**Gallus gallus COL6A1 (Collagen alpha-1(VI) chain) [P20785]**

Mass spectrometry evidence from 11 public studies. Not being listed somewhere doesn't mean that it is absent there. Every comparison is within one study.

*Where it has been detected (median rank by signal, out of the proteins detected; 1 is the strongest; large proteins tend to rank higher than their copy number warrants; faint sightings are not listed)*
bursa of Fabricius (Gallus gallus with Reticuloendotheliosis virus): rank 430 of 5600 (1 study)
breast muscle: rank 170 of 840 (2 studies, 140 to 200)
blood plasma: rank 160 of 660 (1 study)
embryonic fibroblasts: rank 330 of 2300 (1 study)
upper beak epithelium: rank 520 of 1500 (1 study)
liver: rank 1300 of 5300 (1 study)
egg tooth: rank 820 of 1400 (1 study)
brain: rank 3800 of 6300 (1 study)

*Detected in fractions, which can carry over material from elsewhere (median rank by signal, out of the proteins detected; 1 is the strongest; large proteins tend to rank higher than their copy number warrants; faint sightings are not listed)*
pectoralis major muscle, sarcoplasmic reticulum: rank 390 of 1700 (1 study)

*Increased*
chondrogenic micromass cultures from chicken embryonic limb bud chondroprogenitor cells | day 15 vs day 1 of chondrogenic culture | 9.2x (n=3)
chondrogenic micromass cultures from chicken embryonic limb bud chondroprogenitor cells | day 6 vs day 1 of chondrogenic culture | 5.8x (n=3)

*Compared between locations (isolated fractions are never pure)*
Gallus gallus embryo cells | migrasomes (collagen) vs cell body | 2.4x higher (n=3)
Gallus gallus embryo cells | migrasomes (trypsin) vs cell body | 2.9x higher (n=2)